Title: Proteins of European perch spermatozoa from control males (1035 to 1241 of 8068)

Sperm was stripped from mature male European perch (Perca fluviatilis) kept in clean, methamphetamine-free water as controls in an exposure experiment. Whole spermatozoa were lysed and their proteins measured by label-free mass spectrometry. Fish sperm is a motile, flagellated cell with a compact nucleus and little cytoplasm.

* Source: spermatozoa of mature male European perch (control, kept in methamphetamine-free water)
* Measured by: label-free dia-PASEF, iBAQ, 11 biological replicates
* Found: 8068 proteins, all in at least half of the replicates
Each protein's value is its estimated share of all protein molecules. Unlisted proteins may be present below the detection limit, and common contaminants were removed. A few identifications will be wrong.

EPR50_G00053140 (Fibroblast growth factor): 58 ppm; RBKS (Ribokinase): 58 ppm; PFLUV_G00066560 (Hexokinase-2): 58 ppm; PFLUV_G00096260 (Guanine nucleotide-binding protein G(I) subunit alpha-1): 58 ppm; PFLUV_G00222550 (Voltage-dependent anion-selective channel protein 2): 57 ppm; EPR50_G00035290 (cysteine desulfurase): 57 ppm; EPR50_G00167380 (Galactose-1-phosphate uridylyltransferase): 57 ppm; PFLUV_G00062160 (Beta-catenin-like protein 1 N-terminal domain-containing protein): 57 ppm; EPR50_G00044830 (DUF2452 domain-containing protein): 57 ppm, detected in 9 of 11.
PFLUV_G00137070 (EF-hand domain-containing protein): 57 ppm; PFLUV_G00106690 (Serpin domain-containing protein): 57 ppm; PFLUV_G00035330 (Nuclear envelope phosphatase-regulatory subunit 1): 57 ppm; PFLUV_G00028920 (Cytochrome b-c1 complex subunit Rieske, mitochondrial): 57 ppm; PFLUV_G00277460 (Prothrombin): 56 ppm; PFLUV_G00049560 (Protein SEC13 homolog): 56 ppm, detected in 8 of 11; EPR50_G00207520 (Fork-head domain-containing protein): 56 ppm, detected in 10 of 11; PFLUV_G00010250 (NADH dehydrogenase [ubiquinone] 1 beta subcomplex subunit 6): 56 ppm; PFLUV_G00256160 (Rhodanese domain-containing protein): 56 ppm, detected in 10 of 11.
PFLUV_G00242180 (Short/branched chain specific acyl-CoA dehydrogenase, mitochondrial): 56 ppm, detected in 10 of 11; ADI1 (Acireductone dioxygenase): 56 ppm; PFLUV_G00075810 (C-type lectin domain-containing protein): 56 ppm, detected in 7 of 11; PFLUV_G00254840 (Lipocalin/cytosolic fatty-acid binding domain-containing protein): 55 ppm, detected in 10 of 11; PFLUV_G00154190 (BZIP domain-containing protein): 55 ppm, detected in 10 of 11; PFLUV_G00072910 (Voltage-dependent anion-selective channel protein 3): 55 ppm; PFLUV_G00108450 (Axonemal dynein light chain domain-containing protein 1): 55 ppm; PFLUV_G00179140 (ADP-ribosylation factor): 55 ppm, detected in 8 of 11; EPR50_G00071290 (Uncharacterized protein): 55 ppm.
PFLUV_G00031500 (VOC domain-containing protein): 55 ppm; PFLUV_G00076800 (Protein kinase domain-containing protein): 54 ppm; PFLUV_G00029060 (Uncharacterized protein): 54 ppm; EPR50_G00099440 (Uncharacterized protein): 54 ppm; PFLUV_G00237030 (Retinol dehydrogenase 14): 53 ppm, detected in 10 of 11; PFLUV_G00046310 (Prostamide/prostaglandin F synthase): 53 ppm; PFLUV_G00044780 (VWFA domain-containing protein): 53 ppm; PFLUV_G00217310 (Cytochrome c oxidase subunit 7A2, mitochondrial): 53 ppm; PFLUV_G00045230 (Haloacid dehalogenase-like hydrolase domain-containing protein 3): 53 ppm.
PFLUV_G00077070 (Annexin): 53 ppm; PFLUV_G00254050 (F-box/SPRY domain-containing protein 1): 53 ppm; EPR50_G00179080 (Uncharacterized protein): 53 ppm; PFLUV_G00256870 (J domain-containing protein): 52 ppm; PFLUV_G00210970 (Interleukin-1 receptor-associated kinase 1-binding protein 1): 52 ppm; PFLUV_G00094430 (Serine/threonine-protein kinase): 52 ppm, detected in 6 of 11; EPR50_G00162350 (Domain of unknown function with conserved HDNR motif domain-containing protein): 52 ppm; EPR50_G00102670 (Elongation factor 1-delta): 51 ppm; PFLUV_G00148210 (Very-long-chain (3R)-3-hydroxyacyl-CoA dehydratase): 51 ppm, detected in 9 of 11.
PFLUV_G00213940 (Centrosomal protein 57kDa-like protein 1): 51 ppm; PFLUV_G00205940 (HMG box domain-containing protein): 51 ppm, detected in 8 of 11; PFLUV_G00269760 (Aspartyl aminopeptidase): 51 ppm; PFLUV_G00173770 (Casein kinase substrate phosphoprotein PP28 domain-containing protein): 51 ppm, detected in 6 of 11; PFLUV_G00087270 (1-alkyl-2-acetylglycerophosphocholine esterase): 51 ppm, detected in 9 of 11; PFLUV_G00123870 (Carboxymuconolactone decarboxylase-like domain-containing protein): 51 ppm; PFLUV_G00157650 (Choline/carnitine acyltransferase domain-containing protein): 51 ppm; PFLUV_G00161020 (Lipocalin/cytosolic fatty-acid binding domain-containing protein): 51 ppm, detected in 8 of 11; PFLUV_G00176120 (NADH dehydrogenase [ubiquinone] 1 beta subcomplex subunit 10): 51 ppm.
PFLUV_G00042680 (DUF3456 domain-containing protein): 51 ppm; PFLUV_G00130780 (Uroporphyrinogen decarboxylase): 50 ppm; EPR50_G00143650 (Small ribosomal subunit protein uS11): 50 ppm, detected in 8 of 11; PFLUV_G00214760 (Ezrin): 50 ppm; EPR50_G00014500 (NADH dehydrogenase [ubiquinone] 1 beta subcomplex subunit 7): 50 ppm, detected in 8 of 11; PFLUV_G00046460 (Telomeric repeat-binding factor 2-interacting protein 1): 50 ppm; PFLUV_G00175900 (BED-type domain-containing protein): 50 ppm; PFLUV_G00124140 (Dynamin-type G domain-containing protein): 50 ppm; PFLUV_G00130840 (Transmembrane protein 53): 50 ppm.
PFLUV_G00020470 (GMP synthase (glutamine-hydrolyzing)): 50 ppm; PFLUV_G00138220 (Short chain dehydrogenase/reductase family 16C member 5): 50 ppm; PFLUV_G00084250 (Nucleoside phosphorylase domain-containing protein): 49 ppm; EPR50_G00081240 (Nudix hydrolase domain-containing protein): 49 ppm; EPR50_G00232130 (MyoD family inhibitor domain-containing protein): 49 ppm; PFLUV_G00188800 (DNA ligase): 49 ppm; PFLUV_G00014850 (NACHT domain-containing protein): 49 ppm; PFLUV_G00029380 (Proteasome subunit alpha type): 49 ppm, detected in 10 of 11; PFLUV_G00062410 (Sema domain-containing protein): 49 ppm, detected in 10 of 11.
PFLUV_G00135780 (Proteasome subunit alpha type): 49 ppm; EPR50_G00182620 (Glutamate dehydrogenase 1, mitochondrial): 49 ppm; PFLUV_G00208280 (C1q domain-containing protein): 49 ppm; PFLUV_G00165370 (Uncharacterized protein): 48 ppm, detected in 10 of 11; PFLUV_G00094790 (POC1 centriolar protein homolog B): 48 ppm; PFLUV_G00192380 (PABS domain-containing protein): 48 ppm; PFLUV_G00185490 (Rab proteins geranylgeranyltransferase component A): 48 ppm; MTAP (S-methyl-5-thioadenosine phosphorylase): 48 ppm; EPR50_G00072720 (Tubulin alpha chain): 48 ppm.
EPR50_G00018250 (tRNA-binding domain-containing protein): 48 ppm; EPR50_G00124890 (Wntless-like transmembrane domain-containing protein): 47 ppm; PFLUV_G00260400 (Thioredoxin domain-containing protein): 47 ppm, detected in 10 of 11; PFLUV_G00042730 (Cytosol aminopeptidase domain-containing protein): 47 ppm; PFLUV_G00202020 (Ras-related protein Rab-14): 47 ppm; PFLUV_G00070660 (Eosinophil peroxidase): 47 ppm, detected in 10 of 11; PFLUV_G00233330 (PDZ domain-containing protein): 47 ppm; PFLUV_G00096850 (RRM domain-containing protein): 47 ppm; Rpsa (40S ribosomal protein SA): 47 ppm.
PFLUV_G00009520 (N6-adenosine-methyltransferase non-catalytic subunit): 47 ppm, detected in 9 of 11; PFLUV_G00034150 (Spermatogenesis-associated protein 17): 47 ppm; PFLUV_G00155550 (Ubiquilin 4): 47 ppm; PFLUV_G00181090 (Thioredoxin domain-containing protein): 47 ppm; PFLUV_G00185460 (C1q domain-containing protein): 47 ppm, detected in 10 of 11; PFLUV_G00218710 (Bardet-Biedl syndrome 1 N-terminal domain-containing protein): 46 ppm; PFLUV_G00197360 (Multiple epidermal growth factor-like domains protein 10): 46 ppm, detected in 9 of 11; PFLUV_G00022810 (CAP-Gly domain-containing protein): 46 ppm; PFLUV_G00054800 (Ubiquitin-conjugating enzyme E2 variant 1): 46 ppm.
PFLUV_G00150220 (Trichohyalin-like): 46 ppm; PFLUV_G00073100 (V-SNARE coiled-coil homology domain-containing protein): 46 ppm; Apcs (Pentraxin family member): 46 ppm; PFLUV_G00223040 (Peroxiredoxin-like 2A): 46 ppm; PFLUV_G00105680 (Peptidase M3A/M3B catalytic domain-containing protein): 46 ppm; PFLUV_G00005370 (UBX domain-containing protein): 45 ppm; PFLUV_G00143650 (carbamoyl-phosphate synthase (ammonia)): 45 ppm; PFLUV_G00132810 (Coiled-coil domain-containing protein 39): 45 ppm; PFLUV_G00070120 (Cobalamin adenosyltransferase-like domain-containing protein): 45 ppm.
EPR50_G00102180 (C2H2-type domain-containing protein): 45 ppm, detected in 7 of 11; EPR50_G00063460 (Fork-head domain-containing protein): 45 ppm; PFLUV_G00011900 (Synaptonemal complex central element protein 2): 45 ppm; EPR50_G00226390 (Decaprenyl-diphosphate synthase subunit 1): 45 ppm, detected in 10 of 11; PFLUV_G00081280 (TBC1 domain family member 31): 45 ppm; PFLUV_G00054380 (Death domain-containing protein): 45 ppm; PFLUV_G00172190 (CDP-diacylglycerol--inositol 3-phosphatidyltransferase): 45 ppm, detected in 9 of 11; PFLUV_G00261550 (Ras-related protein Rab-21): 45 ppm; PFLUV_G00035450 (Xaa-Pro dipeptidase): 45 ppm.
EPR50_G00053180 (NADH dehydrogenase [ubiquinone] iron-sulfur protein 4, mitochondrial): 45 ppm; PFLUV_G00110790 (Spermatogenesis-associated protein 6 N-terminal domain-containing protein): 45 ppm; PFLUV_G00253810 (Small ribosomal subunit protein uS10): 44 ppm, detected in 9 of 11; EPR50_G00045740 (AT-rich interactive domain-containing protein 3): 44 ppm; EPR50_G00230270 (Bcl-2-like protein 13): 44 ppm, detected in 10 of 11; PFLUV_G00225570 (Delta-1-pyrroline-5-carboxylate synthase): 44 ppm; EPR50_G00183050 (Uncharacterized protein): 44 ppm, detected in 8 of 11; PFLUV_G00133220 (Thioredoxin domain-containing protein 12): 44 ppm; PFLUV_G00076610 (Drebrin-like protein): 44 ppm.
EPR50_G00104460 (GOLD domain-containing protein): 43 ppm; PFLUV_G00210280 (Saccharopine dehydrogenase-like oxidoreductase): 43 ppm, detected in 10 of 11; EPR50_G00000900 (Metalloendopeptidase): 43 ppm; PFLUV_G00096760 (Cadherin-1): 43 ppm; PFLUV_G00125420 (NADH dehydrogenase [ubiquinone] 1 alpha subcomplex subunit 1): 43 ppm, detected in 7 of 11; EPR50_G00076860 (HECT-type E3 ubiquitin transferase): 43 ppm; PFLUV_G00074820 (RRM domain-containing protein): 43 ppm; PFLUV_G00246460 (Serine/threonine-protein phosphatase CPPED1): 43 ppm; PFLUV_G00233190 (Isovaleryl-CoA dehydrogenase, mitochondrial): 43 ppm.
EPR50_G00162090 (Pentraxin family member): 43 ppm, detected in 6 of 11; PFLUV_G00126540 (Bardet-Biedl syndrome 7 protein homolog): 43 ppm; PFLUV_G00067320 (Gypsy retrotransposon integrase-like protein 1): 42 ppm, detected in 9 of 11; PFLUV_G00124170 (Neutral alpha-glucosidase AB): 42 ppm; EPR50_G00168080 (Protein AMBP): 42 ppm, detected in 8 of 11; PFLUV_G00106460 (Nicotinate phosphoribosyltransferase): 42 ppm; EPR50_G00022270 (VOC domain-containing protein): 42 ppm; PFLUV_G00001150 (Pyrin domain-containing protein): 42 ppm; PFLUV_G00133400 (NADH dehydrogenase [ubiquinone] flavoprotein 2, mitochondrial): 42 ppm.
EEF1AKMT1 (EEF1A lysine methyltransferase 1): 42 ppm; PFLUV_G00010580 (Centlein): 41 ppm; EPR50_G00146610 (Protein OSCP1): 41 ppm, detected in 8 of 11; EPR50_G00136380 (Coiled-coil alpha-helical rod protein 1): 41 ppm; PFLUV_G00066010 (UBC core domain-containing protein): 41 ppm, detected in 8 of 11; EPR50_G00237640 (Putative malate dehydrogenase 1B): 41 ppm; PFLUV_G00230230 (Guanine nucleotide-binding protein subunit gamma): 41 ppm, detected in 9 of 11; PFLUV_G00155600 (small monomeric GTPase): 41 ppm, detected in 10 of 11; EPR50_G00066360 (Heat shock cognate 70): 41 ppm.
EPR50_G00153640 (Myosin-9): 41 ppm; PFLUV_G00000690 (Uncharacterized protein): 41 ppm; PFLUV_G00032110 (AMP deaminase): 41 ppm; EPR50_G00095210 (Ran guanine nucleotide release factor): 41 ppm; EPR50_G00197240 (CSD domain-containing protein): 40 ppm, detected in 10 of 11; PFLUV_G00212990 (EF-hand domain-containing protein): 40 ppm; PFLUV_G00152120 (phosphatidylinositol-3-phosphatase): 40 ppm; PFLUV_G00009610 (CDGSH iron-sulfur domain-containing protein 2): 40 ppm, detected in 10 of 11; PFLUV_G00089970 (Fucolectin tachylectin-4 pentraxin-1 domain-containing protein): 40 ppm.
PFLUV_G00144570 (Polypeptide N-acetylgalactosaminyltransferase): 40 ppm; PFLUV_G00242950 (UPAR/Ly6 domain-containing protein): 40 ppm, detected in 10 of 11; PFLUV_G00027190 (Bifunctional glutamate/proline--tRNA ligase): 40 ppm; PFLUV_G00125100 (Novel acetylcholine receptor chaperone): 40 ppm, detected in 7 of 11; EPR50_G00083540 (NADH dehydrogenase [ubiquinone] 1 alpha subcomplex subunit 9, mitochondrial): 40 ppm; PFLUV_G00059460 (RNA-binding protein 15): 40 ppm; PFLUV_G00036610 (Large ribosomal subunit protein uL11): 40 ppm; PFLUV_G00071110 (Sperm tail PG-rich repeat containing 2): 39 ppm; PFLUV_G00073380 (Iron-sulfur cluster assembly 1 homolog, mitochondrial): 39 ppm, detected in 9 of 11.
EPR50_G00108320 (TIR domain-containing protein): 39 ppm; EPR50_G00229450 (Nuclear pore complex protein): 39 ppm; MRI1 (Methylthioribose-1-phosphate isomerase): 39 ppm; PFLUV_G00112430 (Transmembrane protein 161A): 39 ppm; PFLUV_G00061340 (SUEL-type lectin domain-containing protein): 39 ppm; PFLUV_G00221240 (PPM-type phosphatase domain-containing protein): 39 ppm; PFLUV_G00259310 (NACHT domain-containing protein): 39 ppm, detected in 9 of 11; EPR50_G00038830 (phosphopyruvate hydratase): 39 ppm; EPR50_G00182940 (Cytochrome c oxidase subunit 7A2-like, mitochondrial): 38 ppm, detected in 10 of 11.
PFLUV_G00223880 (Metavinculin): 38 ppm, detected in 10 of 11; PFLUV_G00268200 (High mobility group protein HMGI-C): 38 ppm, detected in 7 of 11; PFLUV_G00274010 (Coiled-coil domain-containing protein 28A): 38 ppm, detected in 10 of 11; PFLUV_G00155950 (Cytochrome b-c1 complex subunit 7): 38 ppm; PFLUV_G00002740 (Centriolar and ciliogenesis-associated protein HYLS1 C-terminal domain-containing protein): 38 ppm; PFLUV_G00182450 (PCI domain-containing protein): 38 ppm; PFLUV_G00173780 (Serine hydroxymethyltransferase): 38 ppm; PFLUV_G00133820 (RanBD1 domain-containing protein): 38 ppm; PFLUV_G00153320 (Large ribosomal subunit protein eL14): 37 ppm, detected in 9 of 11.
EPR50_G00104010 (Uncharacterized protein): 37 ppm; PFLUV_G00135370 (Coiled-coil domain-containing protein 178): 37 ppm; PFLUV_G00034650 (WD repeat-containing protein 93): 37 ppm; EPR50_G00236050 (Uncharacterized protein): 37 ppm; EPR50_G00053270 (methenyltetrahydrofolate cyclohydrolase): 37 ppm; PFLUV_G00188310 (Protein-serine/threonine kinase): 37 ppm; PFLUV_G00272640 (Uncharacterized protein): 37 ppm; PFLUV_G00035740 (Protein arginine N-methyltransferase 3): 37 ppm; EPR50_G00078870 (Selenoprotein K): 37 ppm.
EPR50_G00223520 (Fork-head domain-containing protein): 37 ppm, detected in 7 of 11; PFLUV_G00048260 (Uncharacterized protein): 37 ppm; PFLUV_G00233420 (Protein phosphatase 1A): 37 ppm; EPR50_G00042400 (60S acidic ribosomal protein P0): 37 ppm, detected in 8 of 11; PFLUV_G00121870 (Small ribosomal subunit protein RACK1): 37 ppm, detected in 8 of 11; PFLUV_G00099300 (Pyruvate kinase): 37 ppm; PFLUV_G00126200 (Uncharacterized protein): 37 ppm, detected in 10 of 11; PFLUV_G00006040 (NTR domain-containing protein): 37 ppm; EPR50_G00173270 (Mitochondrial ribosomal protein S18C): 37 ppm, detected in 9 of 11.